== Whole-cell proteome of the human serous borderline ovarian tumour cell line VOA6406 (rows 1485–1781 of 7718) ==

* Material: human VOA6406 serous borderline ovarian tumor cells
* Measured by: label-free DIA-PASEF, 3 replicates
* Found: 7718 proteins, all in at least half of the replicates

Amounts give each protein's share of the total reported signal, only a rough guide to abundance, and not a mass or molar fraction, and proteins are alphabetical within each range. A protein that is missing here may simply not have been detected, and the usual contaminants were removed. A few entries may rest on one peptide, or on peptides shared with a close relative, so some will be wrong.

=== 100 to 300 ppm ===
* ATP-binding cassette sub-family F member 2 (ABCF2)
* Complex I assembly factor ACAD9, mitochondrial (ACAD9)
* Actin-related protein 2 (ACTR2)
* Disintegrin and metalloproteinase domain-containing protein 10 (ADAM10)
* Activity-dependent neuroprotector homeobox protein (ADNP)
* Adenylate kinase 4, mitochondrial (AK4)
* Adenylate kinase isoenzyme 6 (AK6)
* Aldo-keto reductase family 1 member A1 (AKR1A1)
* Aflatoxin B1 aldehyde reductase member 2 (AKR7A2)
* Fructose-bisphosphate aldolase C (ALDOC)
* RNA demethylase ALKBH5 (ALKBH5)
* AP-1 complex subunit gamma-1 (AP1G1)
* ADP-ribosylation factor 6 (ARF6)
* ADP-ribosylation factor GTPase-activating protein 2 (ARFGAP2)
* Arfaptin-1 (ARFIP1)
* Rho guanine nucleotide exchange factor 2 (ARHGEF2)
* Rho guanine nucleotide exchange factor 7 (ARHGEF7)
* ADP-ribosylation factor-like protein 6-interacting protein 1 (ARL6IP1)
* PRA1 family protein 3 (ARL6IP5)
* Actin-related protein 2/3 complex subunit 1B (ARPC1B)
* ATP synthase peripheral stalk subunit d, mitochondrial (ATP5PD)
* V-type proton ATPase catalytic subunit A (ATP6V1A)
* Tyrosine-protein kinase receptor UFO (AXL)
* BPTF-associated chromatin complex component 1 (BACC1)
* Bcl2-associated agonist of cell death (BAD)
* eIF5-mimic protein 1 (BZW2)
* UPF0696 protein C11orf68 (C11orf68)
* Peripheral plasma membrane protein CASK (CASK)
* Caspase-8 (CASP8)
* Coiled-coil domain-containing protein 124 (CCDC124)
* Coiled-coil domain-containing protein 9 (CCDC9)
* Cyclin-K (CCNK)
* CD70 antigen (CD70)
* Cell division cycle protein 16 homolog (CDC16)
* Cyclin-dependent kinase 9 (CDK9)
* Centrosomal protein of 170 kDa (CEP170)
* Ceramide synthase 2 (CERS2)
* Cilia- and flagella-associated protein 45 (CFAP45)
* CGG triplet repeat-binding protein 1 (CGGBP1)
* Charged multivesicular body protein 1a (CHMP1A)
* Cysteine and histidine-rich domain-containing protein 1 (CHORDC1)
* Probable cytosolic iron-sulfur protein assembly protein CIAO1 (CIAO1)
* CDGSH iron-sulfur domain-containing protein 2 (CISD2)
* Clustered mitochondria protein homolog (CLUH)
* CCHC-type zinc finger nucleic acid binding protein (CNBP)
* CCR4-NOT transcription complex subunit 1 (CNOT1)
* CCR4-NOT transcription complex subunit 2 (CNOT2)
* Cytochrome c oxidase assembly factor 6 homolog (COA6)
* Collagen alpha-2(IV) chain (COL4A2)
* Coronin-1C (CORO1C)
* Cytochrome c oxidase subunit 6C (COX6C)
* Serine/threonine-protein phosphatase CPPED1 (CPPED1)
* Cleavage and polyadenylation specificity factor subunit 3 (CPSF3)
* Adapter molecule crk (CRK)
* Cleavage stimulation factor subunit 3 (CSTF3)
* Beta-catenin-like protein 1 (CTNNBL1)
* RNA polymerase-associated protein CTR9 homolog (CTR9)
* Cullin-1 (CUL1)
* Cullin-4B (CUL4B)
* Coxsackievirus and adenovirus receptor (CXADR)
* NADH-cytochrome b5 reductase 1 (CYB5R1)
* Plasma membrane ascorbate-dependent reductase CYBRD1 (CYBRD1)
* CYFIP-related Rac1 interactor B (CYRIB)
* Cytohesin-2 (CYTH2)
* ATP-dependent RNA helicase DDX54 (DDX54)
* Deoxyribose-phosphate aldolase (DERA)
* Dehydrogenase/reductase SDR family member 1 (DHRS1)
* ATP-dependent RNA helicase DHX30 (DHX30)
* Dihydrolipoyllysine-residue acetyltransferase component of pyruvate dehydrogenase complex, mitochondrial (DLAT)
* Dihydrolipoyl dehydrogenase, mitochondrial (DLD)
* DnaJ homolog subfamily C member 10 (DNAJC10)
* DnaJ homolog subfamily C member 9 (DNAJC9)
* Aspartyl aminopeptidase (DNPEP)
* Dolichol-phosphate mannosyltransferase subunit 1 (DPM1)
* Dipeptidyl peptidase 3 (DPP3)
* Dipeptidyl peptidase 9 (DPP9)
* Dihydropyrimidinase-related protein 2 (DPYSL2)
* Desmoglein-2 (DSG2)
* Dystonin (DST)
* E3 ubiquitin-protein ligase DZIP3 (DZIP3)
* Epidermal growth factor receptor (EGFR)
* Interferon-induced, double-stranded RNA-activated protein kinase (EIF2AK2)
* Translation initiation factor eIF2B subunit alpha (EIF2B1)
* Eukaryotic translation initiation factor 3 subunit J (EIF3J)
* Eukaryotic translation initiation factor 5 (EIF5)
* ER membrane protein complex subunit 3 (EMC3)
* Mammalian ependymin-related protein 1 (EPDR1)
* Epoxide hydrolase 1 (EPHX1)
* Endoplasmic reticulum aminopeptidase 2 (ERAP2)
* Persulfide dioxygenase ETHE1, mitochondrial (ETHE1)
* Exosome complex component MTR3 (EXOSC6)
* Fumarylacetoacetase (FAH)
* Protein FAM50A (FAM50A)
* FERM, ARHGEF and pleckstrin domain-containing protein 1 (FARP1)
* Phenylalanine--tRNA ligase alpha subunit (FARSA)
* Peptidyl-prolyl cis-trans isomerase FKBP14 (FKBP14)
* Peptidyl-prolyl cis-trans isomerase FKBP9 (FKBP9)
* Flotillin-2 (FLOT2)
* Plasma alpha-L-fucosidase (FUCA2)
* Alpha-(1,6)-fucosyltransferase (FUT8)
* Ras GTPase-activating protein-binding protein 2 (G3BP2)
* Polypeptide N-acetylgalactosaminyltransferase 2 (GALNT2)
* GTPase-activating protein and VPS9 domain-containing protein 1 (GAPVD1)
* Golgi-specific brefeldin A-resistance guanine nucleotide exchange factor 1 (GBF1)
* GDP-L-fucose synthase (GFUS)
* Glutaredoxin-related protein 5, mitochondrial (GLRX5)
* Glutamine synthetase (GLUL)
* GDP-mannose 4,6 dehydratase (GMDS)
* Mannose-1-phosphate guanylyltransferase catalytic subunit beta (GMPPB)
* Guanine nucleotide-binding protein G(s) subunit alpha isoforms short (GNAS)
* Guanine nucleotide-binding protein-like 3 (GNL3)
* Glucosamine-6-phosphate deaminase 1 (GNPDA1)
* N-acetylglucosamine-6-sulfatase (GNS)
* Protein GOLM2 (GOLM2)
* Golgi reassembly-stacking protein 2 (GORASP2)
* Glycerol-3-phosphate dehydrogenase 1-like protein (GPD1L)
* Gasdermin-E (GSDME)
* Guanylate kinase (GUK1)
* Hydroxyacylglutathione hydrolase, mitochondrial (HAGH)
* Histone deacetylase 2 (HDAC2)
* HEAT repeat-containing protein 1 (HEATR1)
* E3 ubiquitin-protein ligase HECTD1 (HECTD1)
* Beta-hexosaminidase subunit alpha (HEXA)
* Heterogeneous nuclear ribonucleoprotein H3 (HNRNPH3)
* Homeobox protein Hox-B4 (HOXB4)
* Hippocalcin-like protein 1 (HPCAL1)
* Isocitrate dehydrogenase [NAD] subunit alpha, mitochondrial (IDH3A)
* Isocitrate dehydrogenase [NAD] subunit beta, mitochondrial (IDH3B)
* Immunoglobulin-binding protein 1 (IGBP1)
* Insulin-like growth factor 2 mRNA-binding protein 1 (IGF2BP1)
* Insulin-like growth factor-binding protein 7 (IGFBP7)
* U3 small nucleolar ribonucleoprotein protein IMP4 (IMP4)
* Importin-9 (IPO9)
* Isochorismatase domain-containing protein 1 (ISOC1)
* Integrin alpha-V (ITGAV)
* Kinesin-like protein KIF2A (KIF2A)
* Importin subunit alpha-5 (KPNA1)
* LanC-like protein 2 (LANCL2)
* Lysosomal acid lipase/cholesteryl ester hydrolase (LIPA)
* Vesicular integral-membrane protein VIP36 (LMAN2)
* Endoplasmic reticulum junction formation protein lunapark (LNPK)
* Leucine-rich repeat-containing protein 20 (LRRC20)
* Microtubule-actin cross-linking factor 1, isoforms 1/2/3/4/5 (MACF1)
* Melanoma-associated antigen D2 (MAGED2)
* Microtubule-associated protein 1S (MAP1S)
* Dual specificity mitogen-activated protein kinase kinase 1 (MAP2K1)
* Dual specificity mitogen-activated protein kinase kinase 3 (MAP2K3)
* Mitogen-activated protein kinase kinase kinase kinase 4 (MAP4K4)
* Mitochondrial antiviral-signaling protein (MAVS)
* Methyl-CpG-binding domain protein 2 (MBD2)
* Mediator of RNA polymerase II transcription subunit 23 (MED23)
* RNA N(6)-adenosine-methyltransferase METTL16 (METTL16)
* Microfibrillar-associated protein 1 (MFAP1)
* Mitochondrial fission factor (MFF)
* Protein MIX23 (MIX23)
* Protein AF-10 (MLLT10)
* U3 small nucleolar ribonucleoprotein protein MPP10 (MPHOSPH10)
* Myosin phosphatase Rho-interacting protein (MPRIP)
* Large ribosomal subunit protein bL34m (MRPL34)
* Large ribosomal subunit protein mL50 (MRPL50)
* Large ribosomal subunit protein bL9m (MRPL9)
* Small ribosomal subunit protein bS1m (MRPS28)
* Small ribosomal subunit protein uS5m (MRPS5)
* Small ribosomal subunit protein uS7m (MRPS7)
* mRNA turnover protein 4 homolog (MRTO4)
* DNA mismatch repair protein Msh2 (MSH2)
* Myeloid-derived growth factor (MYDGF)
* MYG1 exonuclease (MYG1)
* Unconventional myosin-Ib (MYO1B)
* Unconventional myosin-Id (MYO1D)
* N-alpha-acetyltransferase 15, NatA auxiliary subunit (NAA15)
* Asparaginyl-tRNA synthetase (NARS2)
* Condensin complex subunit 2 (NCAPH)
* Putative neutrophil cytosol factor 1B (NCF1B/NCF1C/NCF1)
* NADH dehydrogenase [ubiquinone] 1 alpha subcomplex subunit 12 (NDUFA12)
* NADH dehydrogenase [ubiquinone] 1 beta subcomplex subunit 4 (NDUFB4)
* NADH dehydrogenase [ubiquinone] 1 beta subcomplex subunit 8, mitochondrial (NDUFB8)
* NADH dehydrogenase [ubiquinone] iron-sulfur protein 3, mitochondrial (NDUFS3)
* H/ACA ribonucleoprotein complex subunit 2 (NHP2)
* RNA-binding protein NOB1 (NOB1)
* Nucleolar protein 11 (NOL11)
* Ribosome biogenesis protein NOP53 (NOP53)
* 5'(3')-deoxyribonucleotidase, cytosolic type (NT5C)
* Cancer-related nucleoside-triphosphatase (NTPCR)
* FMR1-interacting protein NUFIP2 (NUFIP2)
* Nuclear pore complex protein Nup153 (NUP153)
* Nuclear pore complex protein Nup205 (NUP205)
* Nucleoporin Nup43 (NUP43)
* OCIA domain-containing protein 2 (OCIAD2)
* Opioid growth factor receptor (OGFR)
* UDP-N-acetylglucosamine--peptide N-acetylglucosaminyltransferase 110 kDa subunit (OGT)
* Polyadenylate-binding protein 4 (PABPC4)
* Polyadenylate-binding protein-interacting protein 1 (PAIP1)
* Sister chromatid cohesion protein PDS5 homolog A (PDS5A)
* Pescadillo homolog (PES1)
* Profilin-3 (PFN3)
* 6-phosphogluconate dehydrogenase, decarboxylating (PGD)
* Serine/threonine-protein kinase N1 (PKN1)
* Plastin-1 (PLS1)
* Phosphomannomutase 2 (PMM2)
* Polymerase delta-interacting protein 3 (POLDIP3)
* Ribonucleases P/MRP protein subunit POP1 (POP1)
* Peptidyl-prolyl cis-trans isomerase G (PPIG)
* Serine/threonine-protein phosphatase 6 regulatory subunit 3 (PPP6R3)
* Guanine nucleotide-exchange factor SEC12 (PREB)
* 5'-AMP-activated protein kinase subunit gamma-1 (PRKAG1)
* cAMP-dependent protein kinase type I-alpha regulatory subunit (PRKAR1A)
* U4/U6 small nuclear ribonucleoprotein Prp4 (PRPF4)
* Phosphoribosyl pyrophosphate synthase-associated protein 2 (PRPSAP2)
* Protein PRRC2C (PRRC2C)
* Proteasome subunit beta type-3 (PSMB3)
* Proteasome subunit beta type-7 (PSMB7)
* 26S proteasome non-ATPase regulatory subunit 1 (PSMD1)
* Tyrosine-protein phosphatase non-receptor type 1 (PTPN1)
* Tyrosine-protein phosphatase non-receptor type 14 (PTPN14)
* Pumilio homolog 3 (PUM3)
* Pseudouridylate synthase 1 homolog (PUS1)
* Partner of Y14 and mago (PYM1)
* Nicotinate-nucleotide pyrophosphorylase [carboxylating] (QPRT)
* Transcriptional regulator QRICH1 (QRICH1)
* Rab3 GTPase-activating protein catalytic subunit (RAB3GAP1)
* Rab3 GTPase-activating protein non-catalytic subunit (RAB3GAP2)
* Ras-related protein Rab-5A (RAB5A)
* Ribonucleoprotein PTB-binding 1 (RAVER1)
* Retinoblastoma-associated protein (RB1)
* Radixin (RDX)
* Transcription factor p65 (RELA)
* E3 ubiquitin-protein ligase RNF213 (RNF213)
* Protein XRP2 (RP2)
* Replication protein A 70 kDa DNA-binding subunit (RPA1)
* Ribosome production factor 2 homolog (RPF2)
* Ribosomal protein uL30-like (RPL7L1)
* Ribosomal protein S6 kinase alpha-3 (RPS6KA3)
* Ribosomal protein S6 kinase alpha-4 (RPS6KA4)
* Ribosomal RNA processing protein 1 homolog B (RRP1B)
* U3 small nucleolar RNA-interacting protein 2 (RRP9)
* Reticulon-3 (RTN3)
* Scaffold attachment factor B2 (SAFB2)
* Spliceosome associated factor 3, U4/U6 recycling protein (SART3)
* Lysosome membrane protein 2 (SCARB2)
* Protein SCO1 homolog, mitochondrial (SCO1)
* Succinate dehydrogenase [ubiquinone] iron-sulfur subunit, mitochondrial (SDHB)
* Serine dehydratase-like (SDSL)
* SEC23-interacting protein (SEC23IP)
* Protein transport protein Sec61 subunit alpha isoform 1 (SEC61A1)
* Selenide, water dikinase 1 (SEPHS1)
* Adapter SH3BGRL (SH3BGRL)
* S-phase kinase-associated protein 1 (SKP1)
* Tricarboxylate transport protein, mitochondrial (SLC25A1)
* SAFB-like transcription modulator (SLTM)
* SWI/SNF-related matrix-associated actin-dependent regulator of chromatin subfamily A member 5 (SMARCA5)
* SWI/SNF complex subunit SMARCC1 (SMARCC1)
* U5 small nuclear ribonucleoprotein 40 kDa protein (SNRNP40)
* Beta-2-syntrophin (SNTB2)
* Sorting nexin-1 (SNX1)
* Sorting nexin-12 (SNX12)
* Sorting nexin-3 (SNX3)
* Signal recognition particle receptor subunit alpha (SRPRA)
* Serine/arginine-rich splicing factor 5 (SRSF5)
* E3 ubiquitin-protein ligase CHIP (STUB1)
* Succinate--CoA ligase [ADP-forming] subunit beta, mitochondrial (SUCLA2)
* Synapse-associated protein 1 (SYAP1)
* Tax1-binding protein 3 (TAX1BP3)
* Tubulin-specific chaperone D (TBCD)
* Transcription elongation factor A protein 1 (TCEA1)
* Alpha-tectorin (TECTA)
* Testin (TES)
* Thimet oligopeptidase (THOP1)
* Transmembrane protein 214 (TMEM214)
* 182 kDa tankyrase-1-binding protein (TNKS1BP1)
* E3 ubiquitin/ISG15 ligase TRIM25 (TRIM25)
* Cdc42-interacting protein 4 (TRIP10)
* Pre-rRNA-processing protein TSR1 homolog (TSR1)
* Tubulin--tyrosine ligase-like protein 12 (TTLL12)
* Gamma-tubulin complex component 3 (TUBGCP3)
* Ubiquitin-like domain-containing CTD phosphatase 1 (UBLCP1)
* E3 ubiquitin-protein ligase UBR4 (UBR4)
* Ubiquitin recognition factor in ER-associated degradation protein 1 (UFD1)
* Ubiquinol-cytochrome c reductase complex assembly factor 2 (UQCC2)
* U3 small nucleolar RNA-associated protein 18 homolog (UTP18)
* Vascular endothelial zinc finger 1 (VEZF1)
* Vacuolar protein sorting-associated protein 33A (VPS33A)
* Vacuolar protein-sorting-associated protein 36 (VPS36)
* Vacuolar protein sorting-associated protein 4A (VPS4A)
* Putative WAS protein family homolog 3 (WASH3P/WASH2P)
* WW domain-binding protein 11 (WBP11)
* WW domain-binding protein 2 (WBP2)
* Ribosome biogenesis protein WDR12 (WDR12)
* WD repeat-containing protein 18 (WDR18)
* WD repeat-containing protein 3 (WDR3)
* WD repeat-containing protein 36 (WDR36)
* Xaa-Pro aminopeptidase 1 (XPNPEP1)
* DNA repair protein XRCC1 (XRCC1)
* 14-3-3 protein theta (YWHAQ)
* Zinc finger CCCH domain-containing protein 14 (ZC3H14)
* Zinc finger CCHC domain-containing protein 8 (ZCCHC8)
* Zinc finger protein 638 (ZNF638)